Title: Proteome of growth-phase Xanthomonas campestris pv. campestris B100 cells [1-386 of 2319]

Cells of the crucifer black-rot pathogen Xanthomonas campestris pv. campestris B100 were harvested during growth. Each pellet was lysed and digested in a single tube with the organic solvent trifluoroethanol, without separating cell fractions, to capture cytosolic, membrane and envelope proteins together. This bacterium secretes the exopolysaccharide xanthan, which is made by the envelope-associated Gum proteins encoded in one operon.

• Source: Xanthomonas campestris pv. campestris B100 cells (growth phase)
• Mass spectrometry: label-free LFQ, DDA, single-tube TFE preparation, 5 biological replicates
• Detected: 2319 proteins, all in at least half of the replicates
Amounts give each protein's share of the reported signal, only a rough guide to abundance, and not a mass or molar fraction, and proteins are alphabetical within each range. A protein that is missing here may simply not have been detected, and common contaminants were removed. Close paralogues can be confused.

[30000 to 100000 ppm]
gene	protein name
XCCB100_1287	TonB-dependent outer membrane receptor
XCCB100_3418	OmpA family outer membrane protein

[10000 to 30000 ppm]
• XCCB100_0553
• XCCB100_1180
• XCCB100_1807
• XCCB100_3462

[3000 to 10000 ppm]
id	protein name
XCCB100_0007	Exported protein
XCCB100_0009	
XCCB100_0205	
XCCB100_0226	Exported protein
XCCB100_0552	
XCCB100_0605	
XCCB100_0951	
XCCB100_0984	
XCCB100_0991	
XCCB100_0994	
XCCB100_1016	TonB-dependent outer membrane receptor
XCCB100_1089	
XCCB100_1096	
XCCB100_1097	
XCCB100_1126	
XCCB100_1150	TonB-dependent outer membrane receptor
XCCB100_1403	Bacterial DNA-binding protein
XCCB100_1613	
XCCB100_1649	
XCCB100_1653	
XCCB100_1664	TonB-dependent outer membrane receptor
XCCB100_1782	Secreted protein
XCCB100_1900	
XCCB100_1986	30S ribosomal protein S1
XCCB100_2015	
XCCB100_2135	
XCCB100_2725	Peptidyl-prolyl cis-trans isomerase
XCCB100_2785	
XCCB100_2786	
XCCB100_2799	
XCCB100_2876	
XCCB100_2922	
XCCB100_2923	
XCCB100_3006	Exported protein
XCCB100_3017	
XCCB100_3210	Membrane protein
XCCB100_3377	Histone-like protein
XCCB100_3426	
XCCB100_3435	
XCCB100_3436	
XCCB100_3447	
XCCB100_3456	
XCCB100_3459	
XCCB100_3463	
XCCB100_3465	
XCCB100_3466	
XCCB100_3467	
XCCB100_3469	
XCCB100_3517	
XCCB100_3729	
XCCB100_3730	
XCCB100_3744	
XCCB100_3794	
XCCB100_3796	
XCCB100_3965	
XCCB100_4153	
XCCB100_4463	TonB-dependent outer membrane receptor

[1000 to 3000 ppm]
gene or accession	description
XCCB100_0002	
XCCB100_0008	
XCCB100_0010	
XCCB100_0011	
XCCB100_0019	
XCCB100_0101	Modulator of DNA gyrase
XCCB100_0106	
XCCB100_0124	
XCCB100_0212	
XCCB100_0252	
XCCB100_0275	Exported protein
XCCB100_0341	
XCCB100_0431	HPF/RaiA family ribosome-associated protein
XCCB100_0502	
XCCB100_0506	
XCCB100_0528	
XCCB100_0545	
XCCB100_0586	Conserved exported protein
XCCB100_0711	
XCCB100_0724	
XCCB100_0759	Osmotically-inducible protein Y
XCCB100_0792	TonB-dependent outer membrane receptor
XCCB100_0797	
XCCB100_0829	Probable monothiol glutaredoxin 2
XCCB100_0853	
XCCB100_0860	
XCCB100_0861	
XCCB100_0874	
XCCB100_0885	
XCCB100_0892	
XCCB100_0949	
XCCB100_0958	
XCCB100_0966	
XCCB100_0988	
XCCB100_0990	
XCCB100_1003	
XCCB100_1006	
XCCB100_1015	Exported beta-mannosidase-like glycosidase
XCCB100_1114	TonB-dependent outer membrane receptor
XCCB100_1152	TonB-dependent outer membrane receptor
XCCB100_1179	
XCCB100_1205	DNA-binding related protein
XCCB100_1232	Methyl-accepting chemotaxis protein
XCCB100_1233	
XCCB100_1357	Ribosome hibernation promoting factor
XCCB100_1389	
XCCB100_1452	
XCCB100_1495	TonB-dependent outer membrane receptor
XCCB100_1585	Metallopeptidase
XCCB100_1587	Metallopeptidase
XCCB100_1588	TonB-dependent outer membrane receptor
XCCB100_1636	
XCCB100_1638	
XCCB100_1639	
XCCB100_1648	
XCCB100_1652	
XCCB100_1779	
XCCB100_1796	
XCCB100_1805	
XCCB100_1869	Histone-like nucleoid-structuring protein
XCCB100_1891	
XCCB100_1906	
XCCB100_1921	Dihydroorotase
XCCB100_1923	
XCCB100_1992	
XCCB100_2038	
XCCB100_2048	
XCCB100_2050	
XCCB100_2131	
XCCB100_2148	
XCCB100_2151	
XCCB100_2230	Transcriptional regulator, Fis family
XCCB100_2278	
XCCB100_2280	
XCCB100_2307	Nitrite reductase (NAD(P)H) large subunit
XCCB100_2384	
XCCB100_2489	
XCCB100_2504	
XCCB100_2559	
XCCB100_2695	
XCCB100_2697	
XCCB100_2769	
XCCB100_2779	
XCCB100_2781	
XCCB100_2787	
XCCB100_2886	
XCCB100_2908	
XCCB100_3034	
XCCB100_3137	
XCCB100_3140	
XCCB100_3188	
XCCB100_3217	Septum site-determining protein MinD
XCCB100_3240	Dipeptidyl peptidase
XCCB100_3290	
XCCB100_3308	TonB-dependent outer membrane receptor
XCCB100_3339	
XCCB100_3340	
XCCB100_3376	Periplasmic chaperone PpiD
XCCB100_3381	
XCCB100_3382	
XCCB100_3384	
XCCB100_3413	
XCCB100_3428	
XCCB100_3434	
XCCB100_3438	
XCCB100_3440	
XCCB100_3442	
XCCB100_3444	
XCCB100_3445	
XCCB100_3448	
XCCB100_3449	
XCCB100_3453	
XCCB100_3454	
XCCB100_3455	
XCCB100_3457	
XCCB100_3458	
XCCB100_3460	
XCCB100_3468	
XCCB100_3470	
XCCB100_3471	
XCCB100_3476	
XCCB100_3521	
XCCB100_3538	
XCCB100_3573	Two-component system regulatory protein
XCCB100_3577	
XCCB100_3578	
XCCB100_3592	
XCCB100_3602	
XCCB100_3622	
XCCB100_3669	
XCCB100_3698	
XCCB100_3705	
XCCB100_3717	DNA-binding protein
XCCB100_3745	
XCCB100_3795	
XCCB100_3802	Exported protein
XCCB100_3804	
XCCB100_3806	
XCCB100_3811	Exported protein
XCCB100_3818	
XCCB100_3868	Uncharacterized protein
XCCB100_3931	Secreted protein
XCCB100_3998	Secreted protein
XCCB100_4088	DUF883 domain-containing protein
XCCB100_4130	Two-component system regulatory protein
XCCB100_4157	Protein TonB
XCCB100_4261	
XCCB100_4270	2-hydroxyhepta-2,4-diene-1,7-dioate isomerase
XCCB100_4343	TonB-dependent outer membrane receptor
XCCB100_4344	TonB-dependent outer membrane receptor

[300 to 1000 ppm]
id	description
XCCB100_0004	
XCCB100_0027	Exported peptidase
XCCB100_0032	
XCCB100_0037	
XCCB100_0102	Modulator of DNA gyrase
XCCB100_0105	
XCCB100_0175	
XCCB100_0206	
XCCB100_0293	Aldo-keto reductase family oxidoreductase
XCCB100_0296	Exported methyltransferase
XCCB100_0299	Conserved small membrane protein
XCCB100_0340	DUF1852 domain-containing protein
XCCB100_0449	Exported or membrane-anchored protein
XCCB100_0461	
XCCB100_0470	
XCCB100_0487	
XCCB100_0503	
XCCB100_0507	
XCCB100_0547	
XCCB100_0560	TonB-dependent outer membrane receptor
XCCB100_0585	
XCCB100_0679	
XCCB100_0723	
XCCB100_0741	
XCCB100_0762	Two-component system response regulator
XCCB100_0839	
XCCB100_0844	
XCCB100_0851	
XCCB100_0869	
XCCB100_0870	
XCCB100_0875	
XCCB100_0904	
XCCB100_0936	
XCCB100_0946	Ribonuclease
XCCB100_0954	
XCCB100_0957	Tfp pilus assembly protein
XCCB100_1004	
XCCB100_1005	
XCCB100_1014	Exported putative alpha-glucosidase
XCCB100_1033	DNA-binding protein
XCCB100_1093	
XCCB100_1109	
XCCB100_1123	
XCCB100_1149	TonB-dependent outer membrane receptor
XCCB100_1166	
XCCB100_1181	
XCCB100_1261	
XCCB100_1276	
XCCB100_1280	Histidine biosynthesis protein HisIE
XCCB100_1298	
XCCB100_1318	PspA/IM30 family protein
XCCB100_1378	Peptidase M20 dimerisation domain-containing protein
XCCB100_1384	Secreted protein
XCCB100_1406	Tfp pilus assembly protein, probable ATPase
XCCB100_1420	
XCCB100_1426	
XCCB100_1454	Metallopeptidase
XCCB100_1519	
XCCB100_1529	Secreted protein
XCCB100_1539	
XCCB100_1541	
XCCB100_1565	Alkaline phosphatase
XCCB100_1579	Peptidyl-prolyl cis-trans isomerase
XCCB100_1619	
XCCB100_1624	2-oxoglutarate-dependent ethylene/succinate-forming enzyme
XCCB100_1635	
XCCB100_1665	AMP nucleosidase
XCCB100_1668	
XCCB100_1671	
XCCB100_1698	TonB-dependent outer membrane maltodextrin receptor
XCCB100_1704	
XCCB100_1705	
XCCB100_1707	
XCCB100_1784	
XCCB100_1804	Efflux pump membrane transporter
XCCB100_1851	Stringent starvation protein A
XCCB100_1930	
XCCB100_1932	
XCCB100_1966	Pseudouridine synthase
XCCB100_1972	TonB-dependent outer membrane receptor
XCCB100_1996	
XCCB100_2039	
XCCB100_2042	
XCCB100_2105	
XCCB100_2225	Glycosyltransferase
XCCB100_2231	Response regulator
XCCB100_2232	
XCCB100_2239	
XCCB100_2266	ATP-dependent Clp protease subunit
XCCB100_2277	
XCCB100_2286	
XCCB100_2325	Filamentous hemagglutinin-related protein
XCCB100_2492	
XCCB100_2519	Secreted protein
XCCB100_2524	PhoH-like protein
XCCB100_2535	
XCCB100_2561	
XCCB100_2666	
XCCB100_2676	Poly(Hydroxyalcanoate) granule associated protein
XCCB100_2699	
XCCB100_2747	
XCCB100_2770	
XCCB100_2783	JmjC domain-containing protein
XCCB100_2862	OmpA family outer membrane lipoprotein
XCCB100_2882	
XCCB100_2894	
XCCB100_2902	
XCCB100_2915	
XCCB100_2925	
XCCB100_2926	
XCCB100_2931	
XCCB100_2958	
XCCB100_3005	
XCCB100_3167	
XCCB100_3176	Glycyl aminopeptidase
XCCB100_3183	
XCCB100_3190	
XCCB100_3202	
XCCB100_3338	
XCCB100_3341	
XCCB100_3343	
XCCB100_3368	Uncharacterized protein
XCCB100_3378	
XCCB100_3379	
XCCB100_3414	
XCCB100_3417	Secreted protein
XCCB100_3427	Peptidyl-prolyl cis-trans isomerase
XCCB100_3432	
XCCB100_3437	
XCCB100_3441	
XCCB100_3443	
XCCB100_3446	
XCCB100_3450	
XCCB100_3452	
XCCB100_3464	
XCCB100_3531	
XCCB100_3558	
XCCB100_3600	
XCCB100_3644	Lipoprotein
XCCB100_3667	
XCCB100_3709	
XCCB100_3733	
XCCB100_3734	
XCCB100_3735	Electron transfer flavoprotein subunit beta
XCCB100_3736	
XCCB100_3738	
XCCB100_3747	
XCCB100_3753	
XCCB100_3755	
XCCB100_3757	Tfp pilus assembly protein
XCCB100_3769	
XCCB100_3798	
XCCB100_3809	
XCCB100_3855	Oxidoreductase
XCCB100_3888	DUF4142 domain-containing protein
XCCB100_3917	
XCCB100_3958	
XCCB100_3960	
XCCB100_4002	
XCCB100_4045	
XCCB100_4056	
XCCB100_4093	
XCCB100_4111	
XCCB100_4178	Ribonucleoside-diphosphate reductase
XCCB100_4229	
XCCB100_4230	
XCCB100_4260	Exported protein
XCCB100_4271	
XCCB100_4289	
XCCB100_4337	Secreted protein
XCCB100_4430	Exported protein
XCCB100_4434	Glutathione peroxidase
XCCB100_4442	Sugar hydrolase

An OmpA-family outer membrane protein and several TonB-dependent outer membrane receptors are among the most abundant entries, which fits the large family of TonB-dependent transporters typical of Xanthomonas. Many of the leading proteins carry only locus tags and have no functional annotation.